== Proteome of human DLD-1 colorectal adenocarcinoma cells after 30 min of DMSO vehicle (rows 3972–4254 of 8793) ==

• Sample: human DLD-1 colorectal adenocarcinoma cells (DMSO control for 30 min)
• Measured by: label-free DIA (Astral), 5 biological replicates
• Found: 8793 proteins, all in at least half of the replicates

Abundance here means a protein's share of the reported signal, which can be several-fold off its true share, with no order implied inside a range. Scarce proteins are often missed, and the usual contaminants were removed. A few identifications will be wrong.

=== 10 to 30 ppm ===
ABCC1; ABHD16A; ABLIM1; ACTR5; ADAM9; AFG2B; AGO1; AHNAK2; AKAP1; AKT1; AMDHD2; ANAPC10; ANAPC16; ANAPC4; ANXA9; ARFGAP3; ATAD2; ATF6B; ATP6V0A1; ATPAF1; BCL10; BCS1L; BLOC1S1; BMI1; BOLA3.
BPTF; BSPRY; BTAF1; C11orf68; C2CD5; C6orf132; CADM1; CANT1; CBL; CBR3; CCDC25; CCNA2; CCNL1; CDA; CDCA7L; CDK2AP1; CDK5; CDK7; CEP131; CHAC2; CHMP7; CHUK; CIAO2A; COG3; COX6B1.
CTSH; CUSTOS; CUTC; CYFIP2; CYSTM1; CYTH2; DAGLB; DCAF5; DDB2; DDX55; DIAPH2; DMAP1; DNM3; DPH5; ECD; EIF2AK4; EIF4EBP2; ENOSF1; EPN2; ERAL1; ERBB2; ERICH5; EXD2; EZH2; FAM169A.
FAM177A1; FCF1; FIBP; FKBP14; FRYL; FTO; FUCA1; GALNT3; GALT; GATB; GGPS1; GINS1; GPATCH8; GSKIP; GSTZ1; HDAC4; HDAC6; HDDC3; HERC4; HGFAC; HLTF; HOOK2; IBA57; ID2; IFT74.
ITGA5; KDELR1; KEAP1; KIAA0930; KIAA2013; KIF20A; KTI12; LCP1; LIMD1; LRP8; LRWD1; MAN2A2; MAP4K5; MARS2; MECP2; MECR; MED1; MED14; MED29; MED9; MEPCE; METTL13; METTL5; MFSD10; MGAT2.
MLX; MMS22L; MRM3; MRPL55; MRPS18C; MRTFB; MT-CO1; MTARC2; MTRES1; NAA38; NACC1; NADSYN1; NCAPG2; NCOA7; NCOR1; NDC1; NDUFAF1; NDUFAF7; NECAP1; NEMF; NEMP1; NISCH; NME7; NOMO2/NOMO3; NOP53.
NPRL3; NSD2; NSL1; NSMCE1; NSMCE3; NSUN5; NUBPL; NUDT3; NUSAP1; NXT1; OAS3; ODR4; PANX1; PAPSS2; PCIF1; PDZD11; PI4KA; PIGS; PIP4K2A; PISD; PLBD2; PLCG1; PLEKHA2; PLEKHA7; PLOD2.
PLSCR3; POGLUT1; POLB; POM121; POP5; PPIL2; PPM1F; PPP1R11; PRKAG1; PSAP; PSEN1; RABAC1; RALBP1; RAMAC; RAP2B; RAPH1; RAVER2; RMDN1; RMI2; RNF181; RNF187; RNF7; RNGTT; RRM2B; RRP36.
SATB2; SDE2; SERPINB8; SH3KBP1; SLC25A12; SLC35B2; SLC39A1; SLC4A2; SLU7; SMC6; SMDT1; SMPD2; SMURF1; SNTB1; SNX17; SP1; SPANXB1; SPC25; SPG21; SRFBP1; SRGAP1; SSH3; STARD10; STARD4; STAT6.
STRIP1; STX18; STX8; STXBP6; SUGP1; SUZ12; SZRD1; TAF6; TAMM41; TAPBP; TELO2; TENM3; TESC; TFB1M; THG1L; TIMM21; TIMMDC1; TJP3; TMBIM6; TMEM179B; TMEM263; TMEM38B; TMEM59; TNRC18; TPRG1L.
TRAPPC4; TRIM26; TRMT5; TSC22D4; TSEN34; TTC27; TVP23B; TYK2; UBR5; UPF2; UQCC2; UQCC3; UQCC6; USP24; USP36; USP6NL; VPS11; VPS37A; WARS2; WASHC3; WDR4; WIPF2; WWOX; XPC; YEATS4.
ZBTB7A; ZC3H7B; ZC3HC1; ZDHHC20; ZFYVE19; ZKSCAN1; ZMYM3; ZNF451.